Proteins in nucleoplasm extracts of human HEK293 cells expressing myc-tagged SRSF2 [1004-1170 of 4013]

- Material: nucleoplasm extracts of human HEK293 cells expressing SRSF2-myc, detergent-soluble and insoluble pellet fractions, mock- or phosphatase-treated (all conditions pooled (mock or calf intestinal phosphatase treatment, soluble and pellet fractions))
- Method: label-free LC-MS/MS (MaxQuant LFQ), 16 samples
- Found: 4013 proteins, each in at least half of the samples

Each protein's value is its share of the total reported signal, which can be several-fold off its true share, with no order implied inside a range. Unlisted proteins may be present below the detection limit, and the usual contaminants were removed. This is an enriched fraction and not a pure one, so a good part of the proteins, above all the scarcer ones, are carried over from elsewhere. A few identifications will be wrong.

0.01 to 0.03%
- ABCD3, ATP-binding cassette sub-family D member 3 [P28288]  usual location: peroxisome
- ACTR3, Actin-related protein 3 [P61158]  usual location: cytoplasm and cytoskeleton
- AHSA1, Activator of 90 kDa heat shock protein ATPase homolog 1 [O95433]  usual location: cytoplasm and cytosol
- ALDOC, Fructose-bisphosphate aldolase C [P09972]
- ALKBH5, RNA demethylase ALKBH5 [Q6P6C2]  usual location: nucleus
- ANAPC10, Anaphase-promoting complex subunit 10 [Q9UM13]
- AP2M1, AP-2 complex subunit mu [Q96CW1]  usual location: cell membrane and membrane
- AP2S1, AP-2 complex subunit sigma [P53680]  usual location: cell membrane and membrane
- ARID1A, AT-rich interactive domain-containing protein 1A [O14497]  usual location: nucleus
- ARL8B, ADP-ribosylation factor-like protein 8B [Q9NVJ2]  usual location: late endosome membrane and lysosome
- ARPC4, Actin-related protein 2/3 complex subunit 4 [P59998]  usual location: cytoplasm and cytoskeleton
- ATXN2L, Ataxin-2-like protein [Q8WWM7]  usual location: membrane and cytoplasm
- BAZ1A, Bromodomain adjacent to zinc finger domain protein 1A [Q9NRL2]  usual location: nucleus
- BCKDHA, 2-oxoisovalerate dehydrogenase subunit alpha, mitochondrial [P12694]  usual location: mitochondrion
- BCKDK, Branched-chain alpha-ketoacid dehydrogenase kinase [O14874]  usual location: mitochondrion
- BTF3L4, Transcription factor BTF3 homolog 4 [Q96K17]
- BUD31, Protein BUD31 homolog [P41223]  usual location: nucleus
- CAP1, Adenylyl cyclase-associated protein 1 [Q01518]  usual location: cell membrane
- CHID1, Chitinase domain-containing protein 1 [Q9BWS9]  usual location: secreted and lysosome
- CLIC1, Chloride intracellular channel protein 1 [O00299]  usual location: nucleus and cytoplasm
- CLNS1A, Methylosome subunit pICln [P54105]  usual location: cytoplasm and cytosol
- CNP, 2',3'-cyclic-nucleotide 3'-phosphodiesterase [P09543]  usual location: membrane and melanosome
- COPB1, Coatomer subunit beta [P53618]  usual location: cytoplasm and Golgi
- COPB2, Coatomer subunit beta' [P35606]  usual location: cytoplasm and cytosol
- COX6B1, Cytochrome c oxidase subunit 6B1 [P14854]  usual location: mitochondrion
- CPSF3, Cleavage and polyadenylation specificity factor subunit 3 [Q9UKF6]  usual location: nucleus
- CRNKL1, Crooked neck-like protein 1 [Q9BZJ0]  usual location: nucleus
- DAP3, Small ribosomal subunit protein mS29 [P51398]  usual location: mitochondrion
- DDB1, DNA damage-binding protein 1 [Q16531]  usual location: cytoplasm and nucleus
- DECR1, 2,4-dienoyl-CoA reductase [(3E)-enoyl-CoA-producing], mitochondrial [Q16698]  usual location: mitochondrion
- DENR, Density-regulated protein [O43583]  usual location: cytoplasm
- DNAJA2, DnaJ homolog subfamily A member 2 [O60884]  usual location: membrane
- DNAJA3, DnaJ homolog subfamily A member 3, mitochondrial [Q96EY1]  usual location: mitochondrion and cytoplasm
- DR1, Protein Dr1 [Q01658]  usual location: nucleus
- DYNC1I2, Cytoplasmic dynein 1 intermediate chain 2 [Q13409]  usual location: cytoplasm and cytoskeleton
- EIF4A2, Eukaryotic initiation factor 4A-II [Q14240]
- ELAC2, Zinc phosphodiesterase ELAC protein 2 [Q9BQ52]  usual location: mitochondrion and nucleus
- EMC2, ER membrane protein complex subunit 2 [Q15006]  usual location: endoplasmic reticulum
- EMC7, Endoplasmic reticulum membrane protein complex subunit 7 [Q9NPA0]  usual location: endoplasmic reticulum
- ENAH, Protein enabled homolog [Q8N8S7]  usual location: cytoplasm and cytoskeleton
- EPS15L1, Epidermal growth factor receptor substrate 15-like 1 [Q9UBC2]  usual location: cell membrane and nucleus
- ERLIN2, Erlin-2 [O94905]  usual location: endoplasmic reticulum
- FABP5, Fatty acid-binding protein 5 [Q01469]  usual location: cytoplasm and nucleus
- FSCN1, Fascin [Q16658]  usual location: cytoplasm and cytosol
- FXR1, RNA-binding protein FXR1 [P51114]  usual location: cytoplasm and cytoplasmic ribonucleoprotein granule
- GLDC, Glycine dehydrogenase (decarboxylating), mitochondrial [P23378]  usual location: mitochondrion
- GMPS, GMP synthase [glutamine-hydrolyzing] [P49915]  usual location: cytoplasm and cytosol
- GNS, N-acetylglucosamine-6-sulfatase [P15586]  usual location: lysosome
- GTF3C3, General transcription factor 3C polypeptide 3 [Q9Y5Q9]  usual location: nucleus
- GTF3C5, General transcription factor 3C polypeptide 5 [Q9Y5Q8]  usual location: nucleus
- H1-0, Histone H1.0 [P07305]  usual location: nucleus and chromosome
- HARS1, Histidine--tRNA ligase, cytoplasmic [P12081]  usual location: cytoplasm
- HEXB, Beta-hexosaminidase subunit beta [P07686]  usual location: lysosome and cytoplasmic vesicle
- HIBCH, 3-hydroxyisobutyryl-CoA hydrolase, mitochondrial [Q6NVY1]  usual location: mitochondrion
- HMOX2, Heme oxygenase 2 [P30519]  usual location: microsome membrane and endoplasmic reticulum
- HP1BP3, Heterochromatin protein 1-binding protein 3 [Q5SSJ5]  usual location: nucleus and chromosome
- INTS3, Integrator complex subunit 3 [Q68E01]  usual location: nucleus and cytoplasm
- JPT2, Jupiter microtubule associated homolog 2 [Q9H910]  usual location: cytoplasm and nucleus
- KARS1, Lysine--tRNA ligase [Q15046]  usual location: cytoplasm and cytosol
- KDM1A, Lysine-specific histone demethylase 1A [O60341]  usual location: nucleus and chromosome
- KGD4, Alpha-ketoglutarate dehydrogenase component 4 [P82909]  usual location: mitochondrion
- KIAA1671, Uncharacterized protein KIAA1671 [Q9BY89]
- LAMTOR1, Ragulator complex protein LAMTOR1 [Q6IAA8]  usual location: lysosome and late endosome membrane
- LAMTOR3, Ragulator complex protein LAMTOR3 [Q9UHA4]  usual location: late endosome membrane
- LARS1, Leucine--tRNA ligase, cytoplasmic [Q9P2J5]  usual location: cytoplasm
- LARS2, Leucine--tRNA ligase, mitochondrial [Q15031]  usual location: mitochondrion
- LAS1L, Ribosomal biogenesis protein LAS1L [Q9Y4W2]  usual location: nucleus and nucleolus
- LBR, Delta(14)-sterol reductase LBR [Q14739]  usual location: nucleus and endoplasmic reticulum
- LIG3, DNA ligase 3 [P49916]  usual location: mitochondrion and nucleus
- LMNB1, Lamin-B1 [P20700]  usual location: nucleus
- LRWD1, Leucine-rich repeat and WD repeat-containing protein 1 [Q9UFC0]  usual location: nucleus and chromosome
- MACROD1, ADP-ribose glycohydrolase MACROD1 [Q9BQ69]  usual location: nucleus
- MAT2A, S-adenosylmethionine synthase isoform type-2 [P31153]
- MBNL1, Muscleblind-like protein 1 [Q9NR56]  usual location: nucleus and cytoplasm
- MCRIP1, Mapk-regulated corepressor-interacting protein 1 [C9JLW8]  usual location: nucleus and cytoplasm
- MPHOSPH6, M-phase phosphoprotein 6 [Q99547]  usual location: nucleus and nucleolus
- MRPL49, Large ribosomal subunit protein mL49 [Q13405]  usual location: mitochondrion
- MRPS18B, Small ribosomal subunit protein mS40 [Q9Y676]  usual location: mitochondrion
- MRPS28, Small ribosomal subunit protein bS1m [Q9Y2Q9]  usual location: mitochondrion
- MRPS6, Small ribosomal subunit protein bS6m [P82932]  usual location: mitochondrion
- MRPS7, Small ribosomal subunit protein uS7m [Q9Y2R9]  usual location: mitochondrion
- MRPS9, Small ribosomal subunit protein uS9m [P82933]  usual location: mitochondrion
- MSH3, DNA mismatch repair protein Msh3 [P20585]
- MTA1, Metastasis-associated protein MTA1 [Q13330]  usual location: nucleus and cytoplasm
- MXRA7, Matrix-remodeling-associated protein 7 [P84157]  usual location: membrane
- MYDGF, Myeloid-derived growth factor [Q969H8]  usual location: secreted and endoplasmic reticulum
- NAPA, Alpha-soluble NSF attachment protein [P54920]  usual location: cell membrane
- NBN, Nibrin [O60934]  usual location: nucleus and chromosome
- NFU1, NFU1 iron-sulfur cluster scaffold homolog, mitochondrial [Q9UMS0]  usual location: mitochondrion and cytoplasm
- NHP2, H/ACA ribonucleoprotein complex subunit 2 [Q9NX24]  usual location: nucleus and nucleolus
- NOMO1, BOS complex subunit NOMO1 [Q15155]  usual location: endoplasmic reticulum
- NUP54, Nucleoporin p54 [Q7Z3B4]  usual location: nucleus and nuclear pore complex
- NUTF2, Nuclear transport factor 2 [P61970]  usual location: cytoplasm and cytosol
- OSBPL9, Oxysterol-binding protein-related protein 9 [Q96SU4]  usual location: late endosome membrane and Golgi
- PDCD10, Programmed cell death protein 10 [Q9BUL8]  usual location: cytoplasm and Golgi
- PDS5B, Sister chromatid cohesion protein PDS5 homolog B [Q9NTI5]  usual location: nucleus
- PELP1, Proline-, glutamic acid- and leucine-rich protein 1 [Q8IZL8]  usual location: nucleus and nucleolus
- PHF8, Histone lysine demethylase PHF8 [Q9UPP1]  usual location: nucleus and nucleolus
- PICALM, Phosphatidylinositol-binding clathrin assembly protein [Q13492]  usual location: cell membrane and membrane
- PLD3, 5'-3' exonuclease PLD3 [Q8IV08]  usual location: endoplasmic reticulum and lysosome
- PLOD3, Multifunctional procollagen lysine hydroxylase and glycosyltransferase LH3 [O60568]  usual location: rough endoplasmic reticulum and endoplasmic reticulum
- POLR1A, DNA-directed RNA polymerase I subunit RPA1 [O95602]  usual location: nucleus and nucleolus
- POLR1H, DNA-directed RNA polymerase I subunit RPA12 [Q9P1U0]  usual location: nucleus and nucleolus
- POLR2B, DNA-directed RNA polymerase II subunit RPB2 [P30876]  usual location: nucleus
- POLR2H, DNA-directed RNA polymerases I, II, and III subunit RPABC3 [P52434]  usual location: nucleus and nucleolus
- PRCC, Proline-rich protein PRCC [Q92733]  usual location: nucleus
- PRORP, Mitochondrial ribonuclease P catalytic subunit [O15091]  usual location: mitochondrion
- PRPF38A, Pre-mRNA-splicing factor 38A [Q8NAV1]  usual location: nucleus
- PRPS1, Ribose-phosphate pyrophosphokinase 1 [P60891]
- PSMA1, Proteasome subunit alpha type-1 [P25786]  usual location: cytoplasm and nucleus
- PSMA2, Proteasome subunit alpha type-2 [P25787]  usual location: cytoplasm and nucleus
- PSMA7/PSMA8, Proteasome subunit alpha type-7 [O14818]  usual location: cytoplasm and nucleus
- PSMC6, 26S proteasome regulatory subunit 10B [P62333]  usual location: cytoplasm and nucleus
- PSMD2, 26S proteasome non-ATPase regulatory subunit 2 [Q13200]
- PSMD4, 26S proteasome non-ATPase regulatory subunit 4 [P55036]
- PSME3, Proteasome activator complex subunit 3 [P61289]  usual location: nucleus and cytoplasm
- PTBP2, Polypyrimidine tract-binding protein 2 [Q9UKA9]  usual location: nucleus
- PWP1, Periodic tryptophan protein 1 homolog [Q13610]  usual location: nucleus and nucleolus
- PWP2, Periodic tryptophan protein 2 homolog [Q15269]  usual location: nucleus and nucleolus
- QKI, KH domain-containing RNA-binding protein QKI [Q96PU8]  usual location: nucleus and cytoplasm
- RAB10, Ras-related protein Rab-10 [P61026]  usual location: cytoplasmic vesicle membrane and Golgi
- RAVER1, Ribonucleoprotein PTB-binding 1 [Q8IY67]  usual location: nucleus and cytoplasm
- RBBP6, E3 ubiquitin-protein ligase RBBP6 [Q7Z6E9]  usual location: nucleus and nucleolus
- RBM27, RNA-binding protein 27 [Q9P2N5]  usual location: cytoplasm and nucleus
- RMDN1, Regulator of microtubule dynamics protein 1 [Q96DB5]  usual location: cytoplasm and cytoskeleton
- RPA3, Replication protein A 14 kDa subunit [P35244]  usual location: nucleus
- RPL35A, Large ribosomal subunit protein eL33 [P18077]  usual location: cytoplasm
- RPS24, Small ribosomal subunit protein eS24 [P62847]  usual location: cytoplasm and nucleus
- RRM1, Ribonucleoside-diphosphate reductase large subunit [P23921]  usual location: cytoplasm
- RTN3, Reticulon-3 [O95197]  usual location: endoplasmic reticulum and Golgi
- SBDS, Ribosome maturation protein SBDS [Q9Y3A5]  usual location: cytoplasm and nucleus
- SCML2, Sex comb on midleg-like protein 2 [Q9UQR0]  usual location: nucleus
- SDF2L1, Stromal cell-derived factor 2-like protein 1 [Q9HCN8]  usual location: endoplasmic reticulum
- SEC22B, Vesicle-trafficking protein SEC22b [O75396]  usual location: endoplasmic reticulum and Golgi
- SF3B5, Splicing factor 3B subunit 5 [Q9BWJ5]  usual location: nucleus
- SIN3A, Paired amphipathic helix protein Sin3a [Q96ST3]  usual location: nucleus and nucleolus
- SLC16A1, Monocarboxylate transporter 1 [P53985]  usual location: cell membrane and basolateral cell membrane
- SP1, Transcription factor Sp1 [P08047]  usual location: nucleus and cytoplasm
- SPCS2, Signal peptidase complex subunit 2 [Q15005]  usual location: endoplasmic reticulum
- SRP19, Signal recognition particle 19 kDa protein [P09132]  usual location: cytoplasm and nucleus
- SRP54, Signal recognition particle subunit SRP54 [P61011]  usual location: nucleus and cytoplasm
- STAG2, Cohesin subunit SA-2 [Q8N3U4]  usual location: nucleus and chromosome
- STOML2, Stomatin-like protein 2, mitochondrial [Q9UJZ1]  usual location: cell membrane and mitochondrion
- TARS2, Threonine--tRNA ligase, mitochondrial [Q9BW92]  usual location: mitochondrion
- TERF2, Telomeric repeat-binding factor 2 [Q15554]  usual location: nucleus and chromosome
- TIAL1, Nucleolysin TIAR [Q01085]  usual location: nucleus and cytoplasm
- TLN1, Talin-1 [Q9Y490]  usual location: cell projection and ruffle membrane
- TOX4, TOX high mobility group box family member 4 [O94842]  usual location: nucleus and chromosome
- TP53, Cellular tumor antigen p53 [P04637]  usual location: cytoplasm and nucleus
- TPM1, Tropomyosin alpha-1 chain [P09493]  usual location: cytoplasm and cytoskeleton
- UBE2M, NEDD8-conjugating enzyme Ubc12 [P61081]
- UBE2V1/UBE2V2, Ubiquitin-conjugating enzyme E2 variant 1 [Q13404]  usual location: nucleus
- UPF1, Regulator of nonsense transcripts 1 [Q92900]  usual location: cytoplasm and p-body
- UPF3B, Regulator of nonsense transcripts 3B [Q9BZI7]  usual location: nucleus and cytoplasm
- UQCRC1, Cytochrome b-c1 complex subunit 1, mitochondrial [P31930]  usual location: mitochondrion
- UQCRH, Cytochrome b-c1 complex subunit 6, mitochondrial [P07919]  usual location: mitochondrion
- WARS1, Tryptophan--tRNA ligase, cytoplasmic [P23381]  usual location: cytoplasm
- WDR3, WD repeat-containing protein 3 [Q9UNX4]  usual location: nucleus and nucleolus
- YBX3, Y-box-binding protein 3 [P16989]  usual location: cytoplasm and nucleus
- YEATS4, YEATS domain-containing protein 4 [O95619]  usual location: nucleus
- ZC3H11A, Zinc finger CCCH domain-containing protein 11A [O75152]  usual location: nucleus
- ZFR, Zinc finger RNA-binding protein [Q96KR1]  usual location: nucleus and cytoplasm
- ZMYM4, Zinc finger MYM-type protein 4 [Q5VZL5]
- ZNF24, Zinc finger protein 24 [P17028]  usual location: nucleus
- ZNF326, DBIRD complex subunit ZNF326 [Q5BKZ1]  usual location: nucleus
- ZNF638, Zinc finger protein 638 [Q14966]  usual location: nucleus
- ZRANB2, Zinc finger Ran-binding domain-containing protein 2 [O95218]  usual location: nucleus